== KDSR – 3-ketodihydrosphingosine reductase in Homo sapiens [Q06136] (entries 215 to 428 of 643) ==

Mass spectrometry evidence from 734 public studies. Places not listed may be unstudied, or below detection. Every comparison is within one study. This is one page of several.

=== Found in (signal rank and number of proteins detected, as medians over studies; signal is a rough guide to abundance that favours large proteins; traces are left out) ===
OVCAR-3 cells  rank 3200 of 8700 (2 studies, 1600 to 4800)
leukemic stem/progenitor cells  rank 3000 of 7800 (1 study)
naive T cells  rank 2500 of 5400 (1 study)
HBLAK cells  rank 1700 of 2400 (1 study)
SNU-C5 cells  rank 3100 of 8000 (1 study)
ARPE-19 cells  rank 2800 of 6600 (2 studies, 2600 to 3000)
left ventricle myocardium  rank 1800 of 2700 (1 study)
LS180 cells  rank 3600 of 11000 (1 study)
U251 cells  rank 2600 of 5400 (1 study)
primary hepatocytes  rank 2400 of 4900 (3 studies, 270 to 2700)
trophectoderm-like cells  rank 3200 of 8600 (1 study)
perirhinal cortex  rank 2400 of 4900 (1 study)
kidney tubular epithelial cells  rank 3300 of 9200 (1 study)
low-grade serous ovarian cancer cells  rank 2000 of 3400 (1 study)
neural progenitor cells  rank 3000 of 7300 (3 studies, 2100 to 4600)
limbal epithelial stem cells  rank 2200 of 4100 (1 study)
peripheral blood leukocytes  rank 2200 of 4100 (1 study)
induced pluripotent stem cells  rank 3100 of 7800 (9 studies, middle half 2900 to 3700)
cholangiocytes  rank 3100 of 7500 (1 study)
colorectal cancer organoid cells  rank 2400 of 4700 (2 studies, 1500 to 3400)
22Rv1 cells  rank 2800 of 6300 (4 studies, 2500 to 3700)
AML blasts  rank 2700 of 5800 (2 studies, 2100 to 3300)
iPSC-derived dopaminergic neurons  rank 3300 of 8800 (1 study)
cerebral organoids  rank 2800 of 6100 (6 studies, 140 to 5000)
iPSC-derived retinal pigment epithelium  rank 3100 of 7600 (1 study)
CD4+CCR6+ T cells  rank 2500 of 5000 (1 study)
MV4-11 cells  rank 3100 of 7400 (3 studies, 810 to 4700)
medulloblastoma  rank 3100 of 7700 (2 studies, 2500 to 3700)
SF188 cells  rank 1900 of 2800 (1 study)
jejunal enterocytes  rank 2800 of 6200 (1 study)
osteoblasts  rank 3000 of 7100 (1 study)
LP-1 cells  rank 3300 of 8100 (1 study)
temporal cortex  rank 2500 of 4800 (2 studies, 1900 to 3100)
AsPC-1 cells  rank 3000 of 6700 (1 study)
kidney  rank 2400 of 4500 (3 studies, 2200 to 2700)
coronary artery endothelial cells  rank 2500 of 4800 (1 study)
NCI-H1975 cells  rank 3200 of 7900 (1 study)
SK-MEL-239 cells  rank 2500 of 4700 (1 study)
bronchial epithelial cells (Homo sapiens with Severe acute respiratory syndrome-related coronavirus)  rank 2700 of 5400 (1 study)
foreskin fibroblasts  rank 2600 of 5100 (2 studies, 2000 to 3300)
SUM159PT cells  rank 2700 of 5600 (4 studies, 2500 to 3500)
monocyte-derived macrophages  rank 2800 of 5700 (6 studies, 1400 to 3300)
UPMM2 cells  rank 2000 of 3000 (1 study)
2-cell embryo  rank 2900 of 6100 (1 study)
carotid atherosclerotic plaque  rank 2500 of 4400 (1 study)
prefrontal cortex  rank 3400 of 8500 (1 study)
iPSC-derived midbrain dopaminergic neurons  rank 3100 of 6800 (2 studies, 2700 to 3400)
esophagus  rank 2800 of 5800 (3 studies, 1200 to 3900)
Kasumi-1 cells  rank 2900 of 5900 (1 study)
bladder cancer cell lines  rank 2600 of 4900 (1 study)
HPAF-II cells  rank 2600 of 4900 (1 study)
bronchial epithelial cells (Homo sapiens with Severe acute respiratory syndrome coronavirus 2)  rank 2700 of 5400 (1 study)
SK-OV-3 cells  rank 2300 of 3900 (2 studies, 1800 to 2900)
GSC456 glioblastoma stem cells  rank 3100 of 7000 (1 study)
HFF-1 cells  rank 2600 of 4700 (4 studies, 360 to 4000)
cartilage chondrocytes  rank 2100 of 3100 (1 study)
brown adipocytes  rank 2100 of 3100 (1 study)
T-REx-293 cells  rank 3600 of 8900 (1 study)
neurons  rank 2900 of 5800 (1 study)
PC-3 cells  rank 3300 of 7500 (4 studies, 2600 to 5200)
Panc 10.05 cells  rank 2800 of 5500 (1 study)
pancreas  rank 3000 of 6300 (2 studies, 2200 to 3800)
KG-1 cells  rank 3000 of 6000 (1 study)
ML-2 cells  rank 2900 of 5800 (1 study)
colon  rank 2900 of 5600 (2 studies, 2800 to 2900)
MDA-MB-231 cells  rank 2700 of 5100 (17 studies, middle half 2600 to 3100)
1321N1 cells  rank 4000 of 11000 (1 study)
cardiac microtissue  rank 2200 of 3300 (1 study)
HFF-1 cells (Homo sapiens with Human betaherpesvirus 5)  rank 2700 of 5100 (1 study)
HGEK-16 gingival keratinocytes  rank 2100 of 3100 (1 study)
MD55A3 cells  rank 3400 of 7700 (1 study)
A549-ACE2 cells (Homo sapiens with Severe acute respiratory syndrome coronavirus 2)  rank 3000 of 6000 (2 studies, 2200 to 3800)
endometrium  rank 2400 of 4000 (1 study)
iPSC-derived cardiomyocyte differentiation culture  rank 2500 of 4400 (1 study)
PeTa cells  rank 2300 of 3700 (1 study)
breast  rank 3100 of 6600 (2 studies, 2500 to 3800)
AC16 cells  rank 3100 of 6500 (2 studies, 2900 to 3300)
Panc-1 cells  rank 3100 of 6200 (4 studies, 2000 to 4500)
pancreatic islets  rank 3200 of 6900 (1 study)
double-positive cells  rank 2900 of 5800 (1 study)
HGEK-16 gingival keratinocytes (Homo sapiens with Aggregatibacter aphrophilus)  rank 2200 of 3300 (1 study)
melanoma  rank 3300 of 7300 (3 studies, 2500 to 4400)
hepatocyte-like cells  rank 2200 of 3300 (1 study)
oral squamous cell carcinoma  rank 2600 of 4600 (1 study)
choroid plexus organoids  rank 3100 of 6300 (1 study)
HGEK-16 gingival keratinocytes (Homo sapiens with Aggregatibacter aphrophilus with Aggregatibacter actinomycetemcomitans)  rank 2300 of 3300 (1 study)
LGG275 astrocytoma cells  rank 2900 of 5300 (1 study)
nasal mucosa  rank 2500 of 4000 (1 study)
Caco-2 cells (Homo sapiens with Severe acute respiratory syndrome coronavirus 2)  rank 3400 of 7400 (1 study)
SCC13 cells  rank 2600 of 4400 (1 study)
HFF cells infected with parasites (Toxoplasma gondii with Homo sapiens)  rank 2500 of 4000 (1 study)
A549-ACE2 cells  rank 3100 of 6000 (2 studies, 2200 to 3900)
Capan-2 cells  rank 2800 of 4900 (1 study)
SEM cells  rank 3600 of 8100 (1 study)
RKO cells  rank 3000 of 5900 (5 studies, 1400 to 4200)
OCI-AML3 cells  rank 2900 of 5200 (2 studies, 2200 to 3600)
enteroids  rank 3200 of 6300 (1 study)
SU.86.86 cells  rank 3500 of 7900 (1 study)
A549-hACE2 cells (Homo sapiens with Severe acute respiratory syndrome coronavirus 2)  rank 3300 of 6700 (1 study)
HPNE cells  rank 2800 of 4900 (1 study)
Caco-2 cells  rank 3400 of 7400 (1 study)
A549-hACE2 cells  rank 3300 of 6700 (1 study)
AGS cells  rank 2900 of 5300 (3 studies, 2900 to 5000)
HFFF-TERT fibroblasts (Homo sapiens with human cytomegalovirus)  rank 3400 of 7300 (1 study)
MRC-5 cells (Homo sapiens with Simian adenovirus Y25 with Severe acute respiratory syndrome coronavirus 2)  rank 3100 of 5900 (1 study)
PSN1 cells  rank 3800 of 8900 (1 study)
HCT116 cells  rank 3200 of 6300 (15 studies, middle half 2800 to 3600)
SW480 cells  rank 3700 of 8500 (3 studies, 3600 to 5400)
colon goblet cells  rank 3300 of 6800 (1 study)
MRC-5 cells  rank 3100 of 5900 (1 study)
pancreatic stroma  rank 3000 of 5300 (1 study)
frontal cortex  rank 3000 of 5500 (2 studies, 2700 to 3300)
1BR3-hTERT cells  rank 3500 of 7400 (1 study)
kidney organoids  rank 2600 of 4200 (1 study)
MIA PaCa-2 cells  rank 3300 of 6500 (6 studies, 2000 to 4700)
kidney tubulointerstitium  rank 3400 of 6800 (1 study)
RCC4 cells  rank 3200 of 6300 (1 study)
U2OS cells  rank 3400 of 7100 (8 studies, middle half 3200 to 4300)
cortical organoids  rank 2800 of 4900 (4 studies, 1800 to 3300)
glioma stem cells  rank 3800 of 8500 (2 studies, 3200 to 4400)
low-grade serous ovarian carcinoma cell lines  rank 3000 of 5500 (1 study)
transplanted colon organoids  rank 2800 of 4700 (1 study)
jejunal mucosa  rank 3300 of 6400 (1 study)
metastatic pancreatic ductal adenocarcinoma tumor  rank 3400 of 7000 (1 study)
skull  rank 2900 of 5100 (1 study)
MelJuSo cells  rank 2900 of 5000 (2 studies, 1500 to 4400)
colorectal adenoma  rank 3000 of 5200 (2 studies, 2800 to 3200)
exocrine pancreas parenchyma  rank 3200 of 5900 (1 study)
U1 cells (Homo sapiens with Human immunodeficiency virus 1)  rank 3300 of 6400 (1 study)
hippocampus  rank 3000 of 5300 (1 study)
THP-1 cells  rank 3300 of 6100 (7 studies, 1600 to 3800)
DAOY cells  rank 3200 of 5900 (2 studies)
synovial membrane  rank 3500 of 7000 (1 study)
left ventricle  rank 3000 of 5000 (5 studies, 2400 to 3700)
HCCLM3 cells  rank 3200 of 5800 (1 study)
macrophages  rank 2600 of 3900 (1 study)
iPSC-derived macrophages  rank 3000 of 5300 (3 studies, 1400 to 3400)
prostate cancer cells  rank 3800 of 8400 (2 studies, 3400 to 4300)
medulloblastoma tumor  rank 3800 of 8300 (1 study)
A549 cells (Homo sapiens with Influenza B virus)  rank 3100 of 5300 (1 study)
NB4 cells  rank 3300 of 6000 (1 study)
pelvis  rank 3100 of 5400 (1 study)
brain  rank 3000 of 5100 (3 studies, 2100 to 3100)
iPSC-derived neurons  rank 3700 of 7500 (4 studies, 190 to 4800)
peripheral blood AML blasts  rank 3100 of 5500 (1 study)
RD cells  rank 3700 of 7700 (2 studies, 3200 to 4300)
RH36 cells  rank 2800 of 4300 (1 study)
iPSC-derived cardiac cells  rank 3500 of 6800 (1 study)
CD34+ hematopoietic stem/progenitor cells  rank 3500 of 7000 (1 study)
NCI-H2030 cells  rank 3200 of 5600 (2 studies, 2700 to 3700)
endothelial colony forming cells  rank 3900 of 8300 (1 study)
embryoid bodies  rank 3600 of 7200 (1 study)
MEL202 R625G-DEG cells  rank 3800 of 7900 (1 study)
tumor pericytes  rank 3200 of 5600 (1 study)
nasal epithelium ALI culture (Homo sapiens with Severe acute respiratory syndrome coronavirus 2)  rank 2800 of 4300 (1 study)
pluripotent stem cells  rank 3200 of 5600 (1 study)
HSMM-C3 cells  rank 2700 of 4100 (1 study)
RS4;11 cells  rank 3300 of 5800 (1 study)
KM12 cells  rank 2800 of 4300 (1 study)
kidney cortex  rank 2900 of 4600 (2 studies, 2100 to 3700)
nasal epithelium ALI culture  rank 2800 of 4300 (1 study)
HEK293 cells  rank 3600 of 7100 (28 studies, middle half 2500 to 4000)
HEK293T cells (Homo sapiens with Severe acute respiratory syndrome coronavirus 2)  rank 3100 of 5200 (1 study)
osteosarcoma cells  rank 3600 of 7100 (1 study)
THP-1 macrophages  rank 3200 of 5500 (5 studies, 1800 to 3800)
breast tumor  rank 2900 of 4600 (3 studies, 1700 to 4200)
ovarian tumor  rank 3700 of 7300 (3 studies, 2200 to 3800)
WaGa cells (Homo sapiens with Merkel cell polyomavirus)  rank 2700 of 4000 (1 study)
colon mucosa  rank 3000 of 4600 (2 studies, 2800 to 3100)
U937 cells  rank 3400 of 6100 (4 studies, 3000 to 5100)
THP-1 macrophages (Homo sapiens with Vaccinia virus)  rank 3700 of 7200 (1 study)
RPE1 cells  rank 3100 of 5100 (2 studies, 2400 to 3900)
A549 cells  rank 3800 of 7300 (13 studies, middle half 3000 to 4200)
giant cell tumor of bone cells  rank 3700 of 7000 (1 study)
right atrium  rank 3200 of 5200 (2 studies, 3100 to 3300)
OVSAHO cells  rank 3100 of 5000 (1 study)
AC16 cells (Homo sapiens with Severe acute respiratory syndrome coronavirus 2)  rank 2900 of 4400 (1 study)
COR-L24 cells  rank 4100 of 8500 (1 study)
sperm  rank 3600 of 6800 (2 studies, 3300 to 4000)
BJ-5ta cells  rank 3500 of 6400 (1 study)
lentoid bodies  rank 4100 of 8700 (1 study)
HepG2 cells  rank 3800 of 7500 (10 studies, middle half 3000 to 4200)
MM.1S cells  rank 3300 of 5600 (4 studies, 2200 to 5700)
N/TERT keratinocytes  rank 3000 of 4700 (1 study)
HBEC3-KT cells  rank 3000 of 4600 (1 study)
VCaP cells  rank 3500 of 6300 (2 studies, 2600 to 4500)
A-498 cells  rank 3800 of 7400 (1 study)
bronchoalveolar lavage fluid  rank 3000 of 4600 (1 study)
GAMG cells  rank 3700 of 7000 (2 studies, 3600 to 3900)
ovarian clear cell carcinoma cells  rank 3500 of 6100 (1 study)
peripheral blood mononuclear cells  rank 3600 of 6300 (3 studies, 3500 to 4400)
left atrium  rank 3300 of 5300 (1 study)
LNCaP cells  rank 3600 of 6400 (4 studies, 3400 to 4000)
iPSC-derived neural cells  rank 4100 of 8300 (1 study)
HEK293T cells  rank 3700 of 6700 (14 studies, middle half 3500 to 4000)
urothelial cells  rank 3900 of 7500 (1 study)
PLB-985 cells  rank 3500 of 5900 (1 study)
OCI-AML2 cells  rank 3500 of 6100 (1 study)
urothelial cells (Homo sapiens with BK polyomavirus)  rank 3900 of 7500 (1 study)
Jurkat cells  rank 3900 of 7500 (8 studies, middle half 3600 to 4800)
Flp-In T-REx 293 cells  rank 4200 of 8300 (1 study)
H460 cells  rank 3700 of 6500 (1 study)
acute myeloid leukemia cells  rank 3000 of 4300 (1 study)
peripheral blood leukemia cells  rank 3400 of 5600 (3 studies, 3300 to 3700)
hippocampal graft (Homo sapiens with Mus musculus)  rank 4000 of 7600 (1 study)
WM239A cells  rank 3900 of 7200 (1 study)
ES-2 cells  rank 3200 of 4800 (1 study)
BE(2)-C cells  rank 4000 of 7400 (1 study)
SIG-M5 cells  rank 3500 of 5800 (1 study)
umbilical vein endothelial cells  rank 3500 of 5900 (3 studies, 3200 to 3800)
MDA-MB-468 cells  rank 3800 of 6700 (3 studies, 3400 to 3800)
EOL-1 cells  rank 3500 of 5900 (1 study)
mesangial cells  rank 3800 of 6800 (1 study)
KYSE-270 cells  rank 4200 of 8300 (1 study)